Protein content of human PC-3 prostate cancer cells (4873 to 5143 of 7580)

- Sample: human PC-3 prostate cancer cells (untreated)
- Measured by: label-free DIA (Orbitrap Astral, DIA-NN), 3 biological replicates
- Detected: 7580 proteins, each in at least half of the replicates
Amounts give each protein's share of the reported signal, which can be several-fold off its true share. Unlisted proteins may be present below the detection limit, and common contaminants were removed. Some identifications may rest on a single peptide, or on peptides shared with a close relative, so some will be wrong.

MAP2K6 (Dual specificity mitogen-activated protein kinase kinase 6) [P52564]: 22 ppm; SBNO2/SBNO1 (Protein strawberry notch homolog 2) [Q9Y2G9]: 22 ppm; FNDC3A (Fibronectin type-III domain-containing protein 3A) [Q9Y2H6]: 22 ppm; SNX17 (Sorting nexin-17) [Q15036]: 22 ppm; RANBP10 (Ran-binding protein 10) [Q6VN20]: 22 ppm; SASS6 (Spindle assembly abnormal protein 6 homolog) [Q6UVJ0]: 22 ppm; CCDC174 (Coiled-coil domain-containing protein 174) [Q6PII3]: 22 ppm; ERBIN (Erbin) [Q96RT1]: 22 ppm; PLK1 (Serine/threonine-protein kinase PLK1) [P53350]: 22 ppm; TRADD (Tumor necrosis factor receptor type 1-associated DEATH domain protein) [Q15628]: 22 ppm; B4GALT7 (Beta-1,4-galactosyltransferase 7) [Q9UBV7]: 22 ppm; DOCK5 (Dedicator of cytokinesis protein 5) [Q9H7D0]: 22 ppm; COG6 (Conserved oligomeric Golgi complex subunit 6) [Q9Y2V7]: 22 ppm; CHMP6 (Charged multivesicular body protein 6) [Q96FZ7]: 22 ppm; RAB6C/RAB6D (Ras-related protein Rab-6C) [Q9H0N0]: 22 ppm; MIPEP (Mitochondrial intermediate peptidase) [Q99797]: 22 ppm; DTX3L (E3 ubiquitin-protein ligase DTX3L) [Q8TDB6]: 22 ppm; LPIN3 (Phosphatidate phosphatase LPIN3) [Q9BQK8]: 22 ppm; KAT6A (Histone acetyltransferase KAT6A) [Q92794]: 22 ppm, seen in 2 of 3; SPRYD7 (SPRY domain-containing protein 7) [Q5W111]: 22 ppm; CRYAB (Alpha-crystallin B chain) [P02511]: 22 ppm; MEF2D (Myocyte-specific enhancer factor 2D) [Q14814]: 22 ppm; NUDT12 (NAD-capped RNA hydrolase NUDT12) [Q9BQG2]: 22 ppm; ZFPL1 (Zinc finger protein-like 1) [O95159]: 22 ppm.
NUDT1 (Oxidized purine nucleoside triphosphate hydrolase) [P36639]: 22 ppm; METTL14 (N(6)-adenosine-methyltransferase non-catalytic subunit METTL14) [Q9HCE5]: 22 ppm; BTN2A1 (Butyrophilin subfamily 2 member A1) [Q7KYR7]: 22 ppm; DEPTOR (DEP domain-containing mTOR-interacting protein) [Q8TB45]: 22 ppm; CDC37L1 (Hsp90 co-chaperone Cdc37-like 1) [Q7L3B6]: 22 ppm; AVEN (Cell death regulator Aven) [Q9NQS1]: 22 ppm; EEF2K (Eukaryotic elongation factor 2 kinase) [O00418]: 22 ppm; AUH (Methylglutaconyl-CoA hydratase, mitochondrial) [Q13825]: 22 ppm; TAF2 (Transcription initiation factor TFIID subunit 2) [Q6P1X5]: 22 ppm; TRPM4 (Transient receptor potential cation channel subfamily M member 4) [Q8TD43]: 22 ppm; CDCA5 (Sororin) [Q96FF9]: 22 ppm; HPGD (15-hydroxyprostaglandin dehydrogenase [NAD(+)]) [P15428]: 22 ppm; ASPSCR1 (Tether containing UBX domain for GLUT4) [Q9BZE9]: 22 ppm; SMURF2 (E3 ubiquitin-protein ligase SMURF2) [Q9HAU4]: 22 ppm; JAK1 (Tyrosine-protein kinase JAK1) [P23458]: 22 ppm; PCMTD1 (Protein-L-isoaspartate O-methyltransferase domain-containing protein 1) [Q96MG8]: 22 ppm; MED30 (Mediator of RNA polymerase II transcription subunit 30) [Q96HR3]: 22 ppm; ZGPAT (Zinc finger CCCH-type with G patch domain-containing protein) [Q8N5A5]: 22 ppm; TANGO6 (Transport and Golgi organization protein 6 homolog) [Q9C0B7]: 22 ppm; ATN1 (Atrophin-1) [P54259]: 22 ppm; ERG28 (Ergosterol biosynthetic protein 28 homolog) [Q9UKR5]: 22 ppm; CFAP36 (Cilia- and flagella-associated protein 36) [Q96G28]: 22 ppm; PTPRM/PTPRK (Receptor-type tyrosine-protein phosphatase mu) [P28827]: 22 ppm; GRB10 (Growth factor receptor-bound protein 10) [Q13322]: 22 ppm.
PHF3 (PHD finger protein 3) [Q92576]: 22 ppm; CTU1 (Cytoplasmic tRNA 2-thiolation protein 1) [Q7Z7A3]: 22 ppm; MED31 (Mediator of RNA polymerase II transcription subunit 31) [Q9Y3C7]: 22 ppm; CHCHD2/CHCHD2P9 (Coiled-coil-helix-coiled-coil-helix domain-containing protein 2) [Q9Y6H1]: 22 ppm; HERPUD1 (Homocysteine-responsive endoplasmic reticulum-resident ubiquitin-like domain member 1 protein) [Q15011]: 22 ppm; PI4KB (Phosphatidylinositol 4-kinase beta) [Q9UBF8]: 22 ppm; TMEM181 (Transmembrane protein 181) [Q9P2C4]: 22 ppm; CENATAC (Centrosomal AT-AC splicing factor) [Q86UT8]: 22 ppm; PBLD (Phenazine biosynthesis-like domain-containing protein) [P30039]: 22 ppm; ALDH4A1 (Delta-1-pyrroline-5-carboxylate dehydrogenase, mitochondrial) [P30038]: 22 ppm; BCR (Breakpoint cluster region protein) [P11274]: 22 ppm; PRRC2B (Protein PRRC2B) [Q5JSZ5]: 21 ppm; RTEL1 (Regulator of telomere elongation helicase 1) [Q9NZ71]: 21 ppm; BORCS7 (BLOC-1-related complex subunit 7) [Q96B45]: 21 ppm; HDAC4 (Histone deacetylase 4) [P56524]: 21 ppm; ANAPC2 (Anaphase-promoting complex subunit 2) [Q9UJX6]: 21 ppm; ZFAND1 (AN1-type zinc finger protein 1) [Q8TCF1]: 21 ppm; TBC1D4 (TBC1 domain family member 4) [O60343]: 21 ppm; KCTD5 (BTB/POZ domain-containing protein KCTD5) [Q9NXV2]: 21 ppm; TBC1D8 (TBC1 domain family member 8) [O95759]: 21 ppm; RB1 (Retinoblastoma-associated protein) [P06400]: 21 ppm; RBSN (Rabenosyn-5) [Q9H1K0]: 21 ppm; HSD17B11 (Estradiol 17-beta-dehydrogenase 11) [Q8NBQ5]: 21 ppm; CCDC117 (Coiled-coil domain-containing protein 117) [Q8IWD4]: 21 ppm.
ALG10B/ALG10 (Dol-P-Glc:Glc(2)Man(9)GlcNAc(2)-PP-Dol alpha-1,2-glucosyltransferase) [Q5I7T1]: 21 ppm; ECT2 (Protein ECT2) [Q9H8V3]: 21 ppm; LIX1L (LIX1-like protein) [Q8IVB5]: 21 ppm; OXR1 (Oxidation resistance protein 1) [Q8N573]: 21 ppm; KDM4B (Lysine-specific demethylase 4B) [O94953]: 21 ppm; YEATS4 (YEATS domain-containing protein 4) [O95619]: 21 ppm; SAMD9 (Sterile alpha motif domain-containing protein 9) [Q5K651]: 21 ppm; DPH1 (2-(3-amino-3-carboxypropyl)histidine synthase subunit 1) [Q9BZG8]: 21 ppm; KCTD3 (BTB/POZ domain-containing protein KCTD3) [Q9Y597]: 21 ppm; TPRG1L (Tumor protein p63-regulated gene 1-like protein) [Q5T0D9]: 21 ppm; ZNFX1 (NFX1-type zinc finger-containing protein 1) [Q9P2E3]: 21 ppm; TRIM36 (E3 ubiquitin-protein ligase TRIM36) [Q9NQ86]: 21 ppm; TP53BP2 (Apoptosis-stimulating of p53 protein 2) [Q13625]: 21 ppm; LYRM2 (LYR motif-containing protein 2) [Q9NU23]: 21 ppm; RSRC1 (Serine/Arginine-related protein 53) [Q96IZ7]: 21 ppm; RAD51C (DNA repair protein RAD51 homolog 3) [O43502]: 21 ppm; CHD2 (Chromodomain-helicase-DNA-binding protein 2) [O14647]: 21 ppm; GATD1 (Glutamine amidotransferase-like class 1 domain-containing protein 1) [Q8NB37]: 21 ppm; BAD (Bcl2-associated agonist of cell death) [Q92934]: 21 ppm; TRAF6 (TNF receptor-associated factor 6) [Q9Y4K3]: 21 ppm; BCAP29 (B-cell receptor-associated protein 29) [Q9UHQ4]: 21 ppm; GPSM1 (G-protein-signaling modulator 1) [Q86YR5]: 21 ppm; PAK1 (Serine/threonine-protein kinase PAK 1) [Q13153]: 21 ppm; MED7 (Mediator of RNA polymerase II transcription subunit 7) [O43513]: 21 ppm.
MRS2 (Magnesium transporter MRS2 homolog, mitochondrial) [Q9HD23]: 21 ppm; RAET1L/RAET1G/ULBP2 (UL16-binding protein 6) [Q5VY80]: 21 ppm; POLB (DNA polymerase beta) [P06746]: 21 ppm; POGK (Pogo transposable element with KRAB domain) [Q9P215]: 21 ppm; TMUB2 (Transmembrane and ubiquitin-like domain-containing protein 2) [Q71RG4]: 21 ppm; PLTP (Phospholipid transfer protein) [P55058]: 21 ppm; TSEN2 (tRNA-splicing endonuclease subunit Sen2) [Q8NCE0]: 21 ppm; TRIM59 (Tripartite motif-containing protein 59) [Q8IWR1]: 21 ppm; AGPAT3 (1-acyl-sn-glycerol-3-phosphate acyltransferase gamma) [Q9NRZ7]: 21 ppm; ABCC4 (ATP-binding cassette sub-family C member 4) [O15439]: 21 ppm; WAC (WW domain-containing adapter protein with coiled-coil) [Q9BTA9]: 21 ppm; CCNA2 (Cyclin-A2) [P20248]: 21 ppm; PTDSS1 (Phosphatidylserine synthase 1) [P48651]: 21 ppm; BRAP (BRCA1-associated protein) [Q7Z569]: 21 ppm; ZC3HAV1L (Zinc finger CCCH-type antiviral protein 1-like) [Q96H79]: 21 ppm; MIGA1 (Mitoguardin 1) [Q8NAN2]: 21 ppm; BDH1 (D-beta-hydroxybutyrate dehydrogenase, mitochondrial) [Q02338]: 21 ppm; EGFR (Epidermal growth factor receptor) [P00533]: 21 ppm; ATP9A (Probable phospholipid-transporting ATPase IIA) [O75110]: 21 ppm; FARP2 (FERM, ARH/RhoGEF and pleckstrin domain protein 2) [H7C3M7]: 21 ppm; LAMA5 (Laminin subunit alpha-5) [O15230]: 21 ppm; MTFR1L (Mitochondrial fission regulator 1-like) [Q9H019]: 21 ppm; HIF1AN (Hypoxia-inducible factor 1-alpha inhibitor) [Q9NWT6]: 21 ppm; RINT1 (RAD50-interacting protein 1) [Q6NUQ1]: 21 ppm.
SENP8 (Sentrin-specific protease 8) [Q96LD8]: 21 ppm; CXorf38 (Uncharacterized protein CXorf38) [Q8TB03]: 21 ppm; SPC25 (Kinetochore protein Spc25) [Q9HBM1]: 21 ppm; CDR2L (Cerebellar degeneration-related protein 2-like) [Q86X02]: 21 ppm; FBXO21 (F-box only protein 21) [O94952]: 21 ppm; TOP3B (DNA topoisomerase 3-beta-1) [O95985]: 21 ppm; UTP23 (rRNA-processing protein UTP23 homolog) [Q9BRU9]: 21 ppm; MST1R (Macrophage-stimulating protein receptor) [Q04912]: 21 ppm; MED14 (Mediator of RNA polymerase II transcription subunit 14) [O60244]: 21 ppm; CPTP (Ceramide-1-phosphate transfer protein) [Q5TA50]: 21 ppm; ATE1 (Arginyl-tRNA--protein transferase 1) [O95260]: 21 ppm; ANKRD40 (Ankyrin repeat domain-containing protein 40) [Q6AI12]: 21 ppm; PUS3 (tRNA pseudouridine(38/39) synthase) [Q9BZE2]: 21 ppm; RBM15B (Putative RNA-binding protein 15B) [Q8NDT2]: 21 ppm; BPGM (Bisphosphoglycerate mutase) [P07738]: 21 ppm; HDHD2 (Haloacid dehalogenase-like hydrolase domain-containing protein 2) [Q9H0R4]: 21 ppm; STC2 (Stanniocalcin-2) [O76061]: 21 ppm; ZFYVE1 (Zinc finger FYVE domain-containing protein 1) [Q9HBF4]: 21 ppm; SGF29 (SAGA-associated factor 29) [Q96ES7]: 21 ppm; MLST8 (Target of rapamycin complex subunit LST8) [Q9BVC4]: 21 ppm; STX6 (Syntaxin-6) [O43752]: 21 ppm; YPEL5 (Protein yippee-like 5) [P62699]: 21 ppm; NAT14 (Probable N-acetyltransferase 14) [Q8WUY8]: 21 ppm; AKAP10 (A-kinase anchor protein 10, mitochondrial) [O43572]: 21 ppm.
STEAP2 (Metalloreductase STEAP2) [Q8NFT2]: 21 ppm; PPP2R2D (Serine/threonine-protein phosphatase 2A 55 kDa regulatory subunit B delta isoform) [Q66LE6]: 21 ppm; GDE1 (Glycerophosphodiester phosphodiesterase 1) [Q9NZC3]: 21 ppm; VAMP4 (Vesicle-associated membrane protein 4) [O75379]: 21 ppm; GSTM3 (Glutathione S-transferase Mu 3) [P21266]: 21 ppm; UIMC1 (BRCA1-A complex subunit RAP80) [Q96RL1]: 21 ppm; SLC1A4 (Neutral amino acid transporter A) [P43007]: 21 ppm; ABCE1 (ATP binding cassette subfamily E member 1) [H0Y990]: 21 ppm; SUMF2 (Inactive C-alpha-formylglycine-generating enzyme 2) [Q8NBJ7]: 21 ppm; MET (Hepatocyte growth factor receptor) [P08581]: 21 ppm; GPALPP1 (GPALPP motifs-containing protein 1) [Q8IXQ4]: 21 ppm; GCC1 (GRIP and coiled-coil domain-containing protein 1) [Q96CN9]: 21 ppm; SEMA4B (Semaphorin-4B) [Q9NPR2]: 21 ppm; MNT (Max-binding protein MNT) [Q99583]: 21 ppm; ITGB5 (Integrin beta-5) [P18084]: 20 ppm; C4A/C4B (Complement C4-A) [P0C0L4]: 20 ppm; HS1BP3 (HCLS1-binding protein 3) [Q53T59]: 20 ppm; GPC1 (Glypican-1) [P35052]: 20 ppm; ACSM2A (Acyl-coenzyme A synthetase ACSM2A, mitochondrial) [Q08AH3]: 20 ppm; BDH2 (Dehydrogenase/reductase SDR family member 6) [Q9BUT1]: 20 ppm; TBC1D8B (TBC1 domain family member 8B) [Q0IIM8]: 20 ppm; NAA16 (N-alpha-acetyltransferase 16, NatA auxiliary subunit) [Q6N069]: 20 ppm; LOXL1 (Lysyl oxidase homolog 1) [Q08397]: 20 ppm; PTPRD/PTPRS (Receptor-type tyrosine-protein phosphatase delta) [P23468]: 20 ppm.
TERF2 (Telomeric repeat-binding factor 2) [Q15554]: 20 ppm; TUBGCP4 (Gamma-tubulin complex component 4) [Q9UGJ1]: 20 ppm; MRPS18C (Small ribosomal subunit protein bS18m) [Q9Y3D5]: 20 ppm; ERCC3 (General transcription and DNA repair factor IIH helicase/translocase subunit XPB) [P19447]: 20 ppm; PARP4 (Protein mono-ADP-ribosyltransferase PARP4) [Q9UKK3]: 20 ppm; CARMIL1 (F-actin-uncapping protein LRRC16A) [Q5VZK9]: 20 ppm; SIRT3 (NAD-dependent protein deacetylase sirtuin-3, mitochondrial) [Q9NTG7]: 20 ppm; LAMC1 (Laminin subunit gamma-1) [P11047]: 20 ppm; CPNE2 (Copine-2) [Q96FN4]: 20 ppm; ARHGEF11 (Rho guanine nucleotide exchange factor 11) [O15085]: 20 ppm; COG1 (Conserved oligomeric Golgi complex subunit 1) [Q8WTW3]: 20 ppm; ALG6 (Dolichyl pyrophosphate Man9GlcNAc2 alpha-1,3-glucosyltransferase) [Q9Y672]: 20 ppm; ULBP3 (UL16-binding protein 3) [Q9BZM4]: 20 ppm; HDAC3 (Histone deacetylase 3) [O15379]: 20 ppm; DNAJB12 (DnaJ homolog subfamily B member 12) [Q9NXW2]: 20 ppm; UBL7 (Ubiquitin-like protein 7) [Q96S82]: 20 ppm; COL4A2 (Collagen alpha-2(IV) chain) [P08572]: 20 ppm; TTBK1/TTBK2 (Tau-tubulin kinase 1) [Q5TCY1]: 20 ppm; DHX35 (Probable ATP-dependent RNA helicase DHX35) [Q9H5Z1]: 20 ppm; WDFY1 (WD repeat and FYVE domain-containing protein 1) [Q8IWB7]: 20 ppm; MACROH2A2 (Histone H2A) [A0A7I2V3R0]: 20 ppm; MTIF3 (Translation initiation factor IF-3, mitochondrial) [Q9H2K0]: 20 ppm; ACTR6 (Actin-related protein 6) [Q9GZN1]: 20 ppm; MMAA (Methylmalonic aciduria type A protein, mitochondrial) [Q8IVH4]: 20 ppm.
AHDC1 (Transcription factor Gibbin) [Q5TGY3]: 20 ppm; CHPF (Chondroitin sulfate synthase 2) [Q8IZ52]: 20 ppm; WDR87 (WD repeat-containing protein 87) [Q6ZQQ6]: 20 ppm; MYCL/MYCLP1 (Protein L-Myc) [P12524]: 20 ppm, seen in 2 of 3; CDKAL1 (Threonylcarbamoyladenosine tRNA methylthiotransferase) [Q5VV42]: 20 ppm; PHLDB2 (Pleckstrin homology-like domain family B member 2) [Q86SQ0]: 20 ppm; KIAA0319L (Dyslexia-associated protein KIAA0319-like protein) [Q8IZA0]: 20 ppm; DEF6 (Differentially expressed in FDCP 6 homolog) [Q9H4E7]: 20 ppm; INSR (Insulin receptor) [P06213]: 20 ppm; CAMLG (Guided entry of tail-anchored proteins factor CAMLG) [P49069]: 20 ppm; FN3K (Fructosamine-3-kinase) [Q9H479]: 20 ppm; B3GNT3 (N-acetyllactosaminide beta-1,3-N-acetylglucosaminyltransferase 3) [Q9Y2A9]: 20 ppm; CDC20 (Cell division cycle protein 20 homolog) [Q12834]: 20 ppm; CXXC1 (CXXC-type zinc finger protein 1) [Q9P0U4]: 20 ppm; PDCD2 (Programmed cell death protein 2) [Q16342]: 20 ppm; SCRN3 (Secernin-3) [Q0VDG4]: 20 ppm; MCC (Colorectal mutant cancer protein) [P23508]: 20 ppm; NR2C1 (Nuclear receptor subfamily 2 group C member 1) [P13056]: 20 ppm; HMG20B (SWI/SNF-related matrix-associated actin-dependent regulator of chromatin subfamily E member 1-related) [Q9P0W2]: 20 ppm; SLC39A11 (Zinc transporter ZIP11) [Q8N1S5]: 20 ppm; ADO (2-aminoethanethiol dioxygenase) [A0AA34QVG9]: 20 ppm; CCDC18 (Coiled-coil domain-containing protein 18) [Q5T9S5]: 20 ppm; MAN2A1 (Alpha-mannosidase 2) [Q16706]: 20 ppm; SYNRG (Synergin gamma) [Q9UMZ2]: 20 ppm.
YAE1 (Protein YAE1 homolog) [Q9NRH1]: 20 ppm; ZNF217 (Zinc finger protein 217) [O75362]: 20 ppm; RAB12 (Ras-related protein Rab-12) [Q6IQ22]: 20 ppm; NF2 (Merlin) [P35240]: 20 ppm; CYP20A1 (Cytochrome P450 20A1) [Q6UW02]: 20 ppm; SLC25A15 (Mitochondrial ornithine transporter 1) [Q9Y619]: 20 ppm; KIF26B (Kinesin-like protein KIF26B) [Q2KJY2]: 20 ppm; CCDC90B (Coiled-coil domain-containing protein 90B, mitochondrial) [Q9GZT6]: 20 ppm; DIS3L2 (DIS3-like exonuclease 2) [Q8IYB7]: 20 ppm; BAP1 (Ubiquitin carboxyl-terminal hydrolase BAP1) [Q92560]: 20 ppm; MED20 (Mediator of RNA polymerase II transcription subunit 20) [Q9H944]: 20 ppm; RACGAP1 (Rac GTPase-activating protein 1) [Q9H0H5]: 20 ppm; PCYT2 (Ethanolamine-phosphate cytidylyltransferase) [Q99447]: 20 ppm; HSPA2 (Heat shock-related 70 kDa protein 2) [P54652]: 20 ppm; ALYREF (Aly/REF export factor) [E9PB61]: 20 ppm; LPCAT4 (Lysophospholipid acyltransferase LPCAT4) [Q643R3]: 20 ppm; PUS7L (Pseudouridylate synthase PUS7L) [Q9H0K6]: 20 ppm; GOLPH3 (Golgi phosphoprotein 3) [Q9H4A6]: 20 ppm; SMAD2 (Mothers against decapentaplegic homolog 2) [Q15796]: 20 ppm; CCNYL1 (Cyclin-Y-like protein 1) [Q8N7R7]: 20 ppm; BIRC2 (Baculoviral IAP repeat-containing protein 2) [Q13490]: 20 ppm; CBX4 (E3 SUMO-protein ligase CBX4) [O00257]: 20 ppm; ACSM3 (Acyl-coenzyme A synthetase ACSM3, mitochondrial) [Q53FZ2]: 20 ppm; TMEM106B (Transmembrane protein 106B) [Q9NUM4]: 20 ppm.
NDUFAB1 (Acyl carrier protein) [I3L505]: 20 ppm; SREBF1 (Sterol regulatory element-binding protein 1) [P36956]: 20 ppm; ATG4B (Cysteine protease ATG4B) [Q9Y4P1]: 20 ppm; ADA (Adenosine deaminase) [P00813]: 20 ppm; GSTCD (Glutathione S-transferase C-terminal domain-containing protein) [Q8NEC7]: 20 ppm; SLC39A6 (Zinc transporter ZIP6) [Q13433]: 20 ppm; MTCL1 (Microtubule cross-linking factor 1) [Q9Y4B5]: 20 ppm; PUDP (Pseudouridine-5'-phosphatase) [Q08623]: 20 ppm; ZBTB21 (Zinc finger and BTB domain-containing protein 21) [Q9ULJ3]: 20 ppm; TRERF1 (Transcriptional-regulating factor 1) [Q96PN7]: 20 ppm; RAB6B (Ras-related protein Rab-6B) [Q9NRW1]: 20 ppm; PHF21A (PHD finger protein 21A) [Q96BD5]: 20 ppm; ATXN2 (Ataxin 2) [A0A2R8Y5A6]: 20 ppm; SBF1 (Myotubularin-related protein 5) [O95248]: 20 ppm; RPAP2 (Putative RNA polymerase II subunit B1 CTD phosphatase RPAP2) [Q8IXW5]: 20 ppm; GK/GK3 (Glycerol kinase) [P32189]: 20 ppm; MAP3K2 (Mitogen-activated protein kinase kinase kinase 2) [Q9Y2U5]: 20 ppm; PHRF1 (PHD and RING finger domain-containing protein 1) [Q9P1Y6]: 19 ppm; CHAF1A (Chromatin assembly factor 1 subunit A) [Q13111]: 19 ppm; NR3C1 (Glucocorticoid receptor) [P04150]: 19 ppm; TUT1 (Speckle targeted PIP5K1A-regulated poly(A) polymerase) [Q9H6E5]: 19 ppm; NDUFAF5 (Arginine-hydroxylase NDUFAF5, mitochondrial) [Q5TEU4]: 19 ppm; B3KM26 (Alpha-methylacyl-CoA racemase): 19 ppm; FLVCR1 (Choline/ethanolamine transporter FLVCR1) [Q9Y5Y0]: 19 ppm.
PLEKHG3 (Pleckstrin homology domain-containing family G member 3) [A1L390]: 19 ppm; NLE1 (Notchless protein homolog 1) [Q9NVX2]: 19 ppm; PLCB1 (1-phosphatidylinositol 4,5-bisphosphate phosphodiesterase beta-1) [Q9NQ66]: 19 ppm; DHDDS (Dehydrodolichyl diphosphate synthase complex subunit DHDDS) [Q86SQ9]: 19 ppm; AGPAT4 (1-acyl-sn-glycerol-3-phosphate acyltransferase delta) [Q9NRZ5]: 19 ppm; CLCN3 (H(+)/Cl(-) exchange transporter 3) [P51790]: 19 ppm; GLA (Alpha-galactosidase A) [P06280]: 19 ppm.